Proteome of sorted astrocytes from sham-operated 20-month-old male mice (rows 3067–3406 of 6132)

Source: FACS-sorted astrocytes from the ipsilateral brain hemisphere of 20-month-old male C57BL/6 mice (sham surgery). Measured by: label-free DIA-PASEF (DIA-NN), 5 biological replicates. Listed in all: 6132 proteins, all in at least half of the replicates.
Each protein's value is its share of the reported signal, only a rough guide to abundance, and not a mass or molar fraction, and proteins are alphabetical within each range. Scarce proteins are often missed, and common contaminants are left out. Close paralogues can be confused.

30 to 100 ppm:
gene	protein
5031439G07Rik	RIKEN cDNA 5031439G07 gene
5730455P16Rik	
Aacs	Acetoacetyl-CoA synthetase
Aamp	Angio-associated migratory cell protein
Abca2	ATP-binding cassette sub-family A member 2
Abcb8	Mitochondrial potassium channel ATP-binding subunit
Abcf1	ATP-binding cassette sub-family F member 1
Acox3	Peroxisomal acyl-coenzyme A oxidase 3
Acp2	Lysosomal acid phosphatase
Actr3b	Actin-related protein 3B
Acy3	N-acyl-aromatic-L-amino acid amidohydrolase (carboxylate-forming)
Adam10	Disintegrin and metalloproteinase domain-containing protein 10
Adnp	Activity-dependent neuroprotector homeobox protein
Adpgk	ADP-dependent glucokinase
Agpat1	1-acyl-sn-glycerol-3-phosphate acyltransferase alpha
Aifm3	Apoptosis-inducing factor 3
Alg13	UDP-N-acetylglucosamine transferase subunit ALG13
Anapc5	Anaphase-promoting complex subunit 5
Ankfy1	Rabankyrin-5
Ap3m1	AP-3 complex subunit mu-1
Arhgdib	Rho GDP-dissociation inhibitor 2
Arhgef7	Rho guanine nucleotide exchange factor 7
Arid1b	AT-rich interactive domain-containing protein 1B
Arl2bp	ADP-ribosylation factor-like protein 2-binding protein
Arxes1/Arxes2	Adipocyte-related X-chromosome expressed sequence 1
Aspscr1	Tether containing UBX domain for GLUT4
Atf7ip	Activating transcription factor 7-interacting protein 1
Atp2c1	Calcium-transporting ATPase type 2C member 1
Atp6v1e1	V-type proton ATPase subunit E 1
Atpaf1	ATP synthase mitochondrial F1 complex assembly factor 1
Avl9	Late secretory pathway protein AVL9 homolog
Bdh2	Dehydrogenase/reductase SDR family member 6
Bloc1s1	Biogenesis of lysosome-related organelles complex 1 subunit 1
Bnip3l	BCL2/adenovirus E1B 19 kDa protein-interacting protein 3-like
Borcs8	BLOC-1-related complex subunit 8
Brd4	Bromodomain-containing protein 4
C3	Complement C3
Cab39l	Calcium-binding protein 39-like
Camk2n1	Calcium/calmodulin-dependent protein kinase II inhibitor 1
Capn1	Calpain-1 catalytic subunit
Cars1	Cysteine--tRNA ligase, cytoplasmic
Ccdc22	Coiled-coil domain-containing protein 22
Ccdc91	Coiled-coil domain-containing protein 91
Ccdc93	Coiled-coil domain-containing protein 93
Cdc23	Cell division cycle protein 23 homolog
Cdk11b	Cyclin-dependent kinase 11B
Cdk2ap1	Cyclin-dependent kinase 2-associated protein 1
Cdkn2c	Cyclin-dependent kinase 4 inhibitor C
Cep250	Centrosome-associated protein CEP250
Chid1	Chitinase domain-containing protein 1
Chmp3	Charged multivesicular body protein 3
Chordc1	Cysteine and histidine-rich domain-containing protein 1
Ciao3	Cytosolic iron-sulfur assembly component 3
Cic	Protein capicua homolog
Ckap5	Cytoskeleton-associated protein 5
Ckm	Creatine kinase M-type
Clcn2	Chloride channel protein 2
Clic6	Chloride intracellular channel protein 6
Cmas	N-acylneuraminate cytidylyltransferase
Cmtr1	Cap-specific mRNA (nucleoside-2'-O-)-methyltransferase 1
Commd4	COMM domain-containing protein 4
Copg2	Coatomer subunit gamma-2
Coq7	NADPH-dependent 3-demethoxyubiquinone 3-hydroxylase, mitochondrial
Cox7a2l	Cytochrome c oxidase subunit 7A2-like, mitochondrial
Cp	Ceruloplasmin
Cpeb4	Cytoplasmic polyadenylation element-binding protein 4
Creld1	Protein disulfide isomerase Creld1
Ctdp1	RNA polymerase II subunit A C-terminal domain phosphatase
Cth	Cystathionine gamma-lyase
Cuedc2	CUE domain-containing protein 2
Cul2	Cullin-2
Cul4a	Cullin-4A
Cux1	Protein CASP
Cyfip2	Cytoplasmic FMR1-interacting protein 2
Cyria	CYFIP-related Rac1 interactor A
Dap3	Small ribosomal subunit protein mS29
Dbr1	Lariat debranching enzyme
Ddc	Aromatic-L-amino-acid decarboxylase
Degs1	Sphingolipid delta(4)-desaturase DES1
Dhfr	Dihydrofolate reductase
Dnajb14	DnaJ homolog subfamily B member 14
Dnase1	Deoxyribonuclease-1
Dpf3	Zinc finger protein DPF3
Dpp8	Dipeptidyl peptidase 8
Drap1	Dr1-associated corepressor
Drg1	Developmentally-regulated GTP-binding protein 1
Drg2	Developmentally-regulated GTP-binding protein 2
Dus3l	tRNA-dihydrouridine(47) synthase [NAD(P)(+)]-like
Dynlrb2	Dynein light chain roadblock-type 2
Ece1	Endothelin-converting enzyme 1
Echdc3	Enoyl-CoA hydratase domain-containing protein 3, mitochondrial
Ecsit	Evolutionarily conserved signaling intermediate in Toll pathway, mitochondrial
Eef1a2	Elongation factor 1-alpha 2
Efl1	Elongation factor-like GTPase 1
Eif2b5	Translation initiation factor eIF2B subunit epsilon
Eif3d	Eukaryotic translation initiation factor 3 subunit D
Eif3j1/Eif3j2	Eukaryotic translation initiation factor 3 subunit J-A
Eif3m	Eukaryotic translation initiation factor 3 subunit M
Eif4b	Eukaryotic translation initiation factor 4B
Elavl4	ELAV-like protein 4
Enpp5	Ectonucleotide pyrophosphatase/phosphodiesterase family member 5
Exoc5	Exocyst complex component 5
Exosc1	Exosome complex component CSL4
Extl3	Exostosin-like 3
Fam107a	Actin-associated protein FAM107A
Fam210a	Protein FAM210A
Fam234a	Protein FAM234A
Fam98a	Protein FAM98A
Flnc	Filamin-C
Fmo5	Flavin-containing monooxygenase 5
Fn3k	Fructosamine-3-kinase
Fntb	Protein farnesyltransferase subunit beta
Fuom	Fucose mutarotase
Fyco1	FYVE and coiled-coil domain-containing protein 1
Gabarapl2	Gamma-aminobutyric acid receptor-associated protein-like 2
Gatad2a	Transcriptional repressor p66 alpha
Gcn1	Stalled ribosome sensor GCN1
Gde1	Glycerophosphodiester phosphodiesterase 1
Get4	Golgi to ER traffic protein 4 homolog
Ggps1	Geranylgeranyl pyrophosphate synthase
Gid4	Glucose-induced degradation protein 4 homolog
Gjb6	Gap junction beta-6 protein
Gls	Glutaminase kidney isoform, mitochondrial
Gm4952	Glycine N-acyltransferase-like protein
Golga4	Golgin subfamily A member 4
Golga7	Golgin subfamily A member 7
Gpc5	Glypican-5
Gprc5b	G-protein coupled receptor family C group 5 member B
Gpsm1	G-protein-signaling modulator 1
Grb14	Growth factor receptor-bound protein 14
Grsf1	G-rich sequence factor 1
Gstm4	Glutathione S-transferase Mu 4
Gtf2b	Transcription initiation factor IIB
Gtf2f2	General transcription factor IIF subunit 2
Gtf3c1	General transcription factor 3C polypeptide 1
H2-D1	H-2 class I histocompatibility antigen, D-B alpha chain
Hars2	Histidine--tRNA ligase, mitochondrial
Hdac3	Histone deacetylase 3
Hspa12a	Heat shock 70 kDa protein 12A
Ift140	Intraflagellar transport protein 140 homolog
Il6st	Interleukin-6 receptor subunit beta
Inf2	Inverted formin-2
Isca1	Iron-sulfur cluster assembly 1 homolog, mitochondrial
Itgb2	Integrin beta-2
Jagn1	Protein jagunal homolog 1
Kcmf1	E3 ubiquitin-protein ligase KCMF1
Kiaa0319l	Dyslexia-associated protein KIAA0319-like protein
Kif1a	Kinesin-like protein KIF1A
Kif2a	Kinesin-like protein KIF2A
Kifbp	KIF-binding protein
Klhdc7a	Kelch domain-containing protein 7A
Kmt2a	Histone-lysine N-methyltransferase 2A
Lemd2	LEM domain-containing protein 2
Letmd1	LETM1 domain-containing protein 1
Lgals3	Galectin-3
Lgi3	Leucine-rich repeat LGI family member 3
Lhpp	Phospholysine phosphohistidine inorganic pyrophosphate phosphatase
Lrrfip2	Leucine-rich repeat flightless-interacting protein 2
Lyplal1	Lysophospholipase-like protein 1
Man2a2	Alpha-mannosidase 2x
Map7	Ensconsin
Mblac2	Acyl-coenzyme A thioesterase MBLAC2
Mbnl1	Muscleblind-like protein 1
Mboat7	Membrane-bound acylglycerophosphatidylinositol O-acyltransferase MBOAT7
Me3	NADP-dependent malic enzyme, mitochondrial
Med8	Mediator of RNA polymerase II transcription subunit 8
Mettl3	N(6)-adenosine-methyltransferase catalytic subunit METTL3
Micu2	Calcium uptake protein 2, mitochondrial
Morf4l1	Mortality factor 4-like protein 1
Mpdz	Multiple PDZ domain protein
Mpv17	Mitochondrial inner membrane protein Mpv17
Mri1	Methylthioribose-1-phosphate isomerase
Mrpl28	Large ribosomal subunit protein bL28m
Mrpl41	Large ribosomal subunit protein mL41
Mrpl58	Large ribosomal subunit protein mL62
Mrps9	Small ribosomal subunit protein uS9m
Msl2	E3 ubiquitin-protein ligase MSL2
Mtss2	Protein MTSS 2
Mtx3	Metaxin
Mxd1	Max dimerization protein 1
Nacad	NAC-alpha domain-containing protein 1
Ncor2	Nuclear receptor corepressor 2
Ncs1	Neuronal calcium sensor 1
Ncstn	Nicastrin
Nek1	Serine/threonine-protein kinase Nek1
Nelfb	Negative elongation factor B
Nf2	Merlin
Niban2	Protein Niban 2
Nosip	Nitric oxide synthase-interacting protein
Nsun2	RNA cytosine C(5)-methyltransferase NSUN2
Nt5c3b	7-methylguanosine phosphate-specific 5'-nucleotidase
Nucb2	Nucleobindin-2
Nudt7	Peroxisomal coenzyme A diphosphatase NUDT7
Os9	Protein OS-9
Osgep	tRNA N6-adenosine threonylcarbamoyltransferase
Pacrg	Parkin coregulated gene protein homolog
Parn	Poly(A)-specific ribonuclease PARN
Pcbd1	Pterin-4-alpha-carbinolamine dehydratase
Pcnt	Pericentrin
Pcyox1l	Prenylcysteine oxidase 1-like
Pdcl	Phosducin-like protein
Pde12	2',5'-phosphodiesterase 12
Pdk3	[Pyruvate dehydrogenase (acetyl-transferring)] kinase isozyme 3, mitochondrial
Pds5b	Sister chromatid cohesion protein PDS5 homolog B
Pelp1	Proline-, glutamic acid- and leucine-rich protein 1
Phactr4	Phosphatase and actin regulator 4
Phf2	Lysine-specific demethylase PHF2
Phldb1	Pleckstrin homology-like domain family B member 1
Phyhip	Phytanoyl-CoA hydroxylase-interacting protein
Pih1d1	PIH1 domain-containing protein 1
Pisd	Phosphatidylserine decarboxylase proenzyme, mitochondrial
Plekhm2	Pleckstrin homology domain-containing family M member 2
Pml	Protein PML
Pnkp	Bifunctional polynucleotide phosphatase/kinase
Pnpla6	Patatin-like phospholipase domain-containing protein 6
Polr1d	DNA-directed RNA polymerases I and III subunit RPAC2
Polr3f	DNA-directed RNA polymerase III subunit RPC6
Pon3	Serum paraoxonase/lactonase 3
Ppm1f	Protein phosphatase 1F
Ppp1r12a	Protein phosphatase 1 regulatory subunit 12A
Ppp3cb	Serine/threonine-protein phosphatase 2B catalytic subunit beta isoform
Prkra	Interferon-inducible double-stranded RNA-dependent protein kinase activator A
Prpf38a	Pre-mRNA-splicing factor 38A
Prps1l1	ribose-phosphate diphosphokinase
Prps2	Ribose-phosphate pyrophosphokinase 2
Ptk2	Focal adhesion kinase 1
Ptrh2	Peptidyl-tRNA hydrolase 2, mitochondrial
Q8VE95	UPF0598 protein C8orf82 homolog
Rab24	Ras-related protein Rab-24
Rab8b	Ras-related protein Rab-8B
Rabepk	Rab9 effector protein with kelch motifs
Rabgap1	Rab GTPase-activating protein 1
Rabl6	Rab-like protein 6
Ranbp10	Ran-binding protein 10
Rassf2	Ras association domain-containing protein 2
Rbbp6	E3 ubiquitin-protein ligase RBBP6
Rbfox2/Rbfox1	RNA binding protein fox-1 homolog 2
Rbm26	RNA-binding protein 26
Renbp	N-acylglucosamine 2-epimerase
Rfc3	Replication factor C subunit 3
Rgs10	Regulator of G-protein signaling 10
Rhbdd2	Rhomboid domain-containing protein 2
Rimoc1	RAB7A-interacting MON1-CCZ1 complex subunit 1
Rnf40	E3 ubiquitin-protein ligase BRE1B
Rock2	Rho-associated protein kinase 2
Rp2	Protein XRP2
Rpgr	X-linked retinitis pigmentosa GTPase regulator
Rps15	Small ribosomal subunit protein uS19
Rrs1	Ribosome biogenesis regulatory protein homolog
S100a14	Protein S100-A14
Sars2	Serine--tRNA ligase, mitochondrial
Scaf8	SR-related and CTD-associated factor 8
Scrn3	Secernin-3
Sdhd	Succinate dehydrogenase [ubiquinone] cytochrome b small subunit, mitochondrial
Selenos	Selenoprotein S
Serpina1d	Alpha-1-antitrypsin 1-4
Sgpl1	Sphingosine-1-phosphate lyase 1
Sh3bgrl2	SH3 domain-binding glutamic acid-rich-like protein 2
Sh3kbp1	SH3 domain-containing kinase-binding protein 1
Sik3	Serine/threonine-protein kinase SIK3
Slc20a1	Sodium-dependent phosphate transporter 1
Slc25a10	Mitochondrial dicarboxylate carrier
Slc25a25	Mitochondrial adenyl nucleotide antiporter SLC25A25
Smad5	Mothers against decapentaplegic homolog 5
Smarcal1	SWI/SNF-related matrix-associated actin-dependent regulator of chromatin subfamily A-like protein 1
Smarcd3	SWI/SNF-related matrix-associated actin-dependent regulator of chromatin subfamily D member 3
Smpd4	Sphingomyelin phosphodiesterase 4
Snap47	Synaptosomal-associated protein 47
Sntb1	Beta-1-syntrophin
Snx15	Sorting nexin-15
Snx18	Sorting nexin-18
Sowahc	Ankyrin repeat domain-containing protein SOWAHC
Spag7	Sperm-associated antigen 7
Spart	Spartin
Srcap	Snf2-related CREBBP activator protein
Srcin1	SRC kinase signaling inhibitor 1
Ssu72	RNA polymerase II subunit A C-terminal domain phosphatase SSU72
Stambp	STAM-binding protein
Stk4	Serine/threonine-protein kinase 4
Strn	Striatin
Stub1	E3 ubiquitin-protein ligase CHIP
Stx18	Syntaxin-18
Sult1a1	Sulfotransferase 1A1
Sumf2	Inactive C-alpha-formylglycine-generating enzyme 2
Supt4h1a/Supt4h1b	Transcription elongation factor SPT4-A
Taf4	TATA-box binding protein associated factor 4
Taok1	Serine/threonine-protein kinase TAO1
Tapt1	Transmembrane anterior posterior transformation protein 1
Tars3	Threonine--tRNA ligase 2, cytoplasmic
Tbc1d5	TBC1 domain family member 5
Tbcd	Tubulin-specific chaperone D
Tcirg1	V-type proton ATPase subunit a
Tcp11l1	T-complex protein 11-like protein 1
Tfcp2	Alpha-globin transcription factor CP2
Thumpd1	THUMP domain-containing protein 1
Tmsb15l	Thymosin beta 15b like
Tnks1bp1	182 kDa tankyrase-1-binding protein
Tomm34	Mitochondrial import receptor subunit TOM34
Tor1aip2	Torsin-1A-interacting protein 2
Tpp2	Tripeptidyl-peptidase 2
Trappc12	Trafficking protein particle complex subunit 12
Trappc4	Trafficking protein particle complex subunit 4
Ttc19	Tetratricopeptide repeat protein 19, mitochondrial
Ttc33	Tetratricopeptide repeat protein 33
Twf2	Twinfilin-2
Ube2d1	Ubiquitin-conjugating enzyme E2 D1
Ube2k	Ubiquitin-conjugating enzyme E2 K
Ube4b	Ubiquitin conjugation factor E4 B
Ubl4a	Ubiquitin-like protein 4A
Ubxn4	UBX domain-containing protein 4
Urm1	Ubiquitin-related modifier 1
Usp48	Ubiquitin carboxyl-terminal hydrolase 48
Vamp8	Vesicle-associated membrane protein 8
Vps16	Vacuolar protein sorting-associated protein 16 homolog
Vps37b	Vacuolar protein sorting-associated protein 37B
Vps37c	Vacuolar protein sorting-associated protein 37C
Wars2	Tryptophan--tRNA ligase, mitochondrial
Wasf2	Actin-binding protein WASF2
Washc2	WASH complex subunit 2
Washc3	WASH complex subunit 3
Wasl	Actin nucleation-promoting factor WASL
Wdr26	WD repeat-containing protein 26
Wrnip1	ATPase WRNIP1
Xdh	Xanthine dehydrogenase/oxidase
Xpnpep3	Xaa-Pro aminopeptidase 3
Xpot	Exportin-T
Zc3h18	Zinc finger CCCH domain-containing protein 18
Zc3hc1	Zinc finger C3HC-type protein 1
Zmat2	Zinc finger matrin-type protein 2
Zmynd8	Zinc finger, MYND-type containing 8
Znrd2	Protein ZNRD2

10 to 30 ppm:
gene	name
Cd81	CD81 antigen
Mcc	Mutated in colorectal cancers
Mob2	MOB kinase activator 2
Mrpl14	Large ribosomal subunit protein uL14m
Naa10	N-alpha-acetyltransferase 10
Nmnat3	Nicotinamide/nicotinic acid mononucleotide adenylyltransferase 3
Pde4dip	Myomegalin
Vcan	Versican core protein
Wdr11	WD repeat-containing protein 11